# Bacteroides thetaiotaomicron BT_2548 Leucine aminopeptidase

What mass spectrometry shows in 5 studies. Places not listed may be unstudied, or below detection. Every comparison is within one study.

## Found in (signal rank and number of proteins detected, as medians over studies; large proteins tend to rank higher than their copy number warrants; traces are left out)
  cultured cells (Bacteroides thetaiotaomicron with Agathobacter rectalis)  rank 780 of 2000 (1 study)
  cultured cells  rank 830 of 1900 (4 studies, 800 to 1200)

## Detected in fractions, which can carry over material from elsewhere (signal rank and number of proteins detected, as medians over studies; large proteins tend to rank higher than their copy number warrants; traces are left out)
  cultured cells, membranes  rank 380 of 3200 (1 study)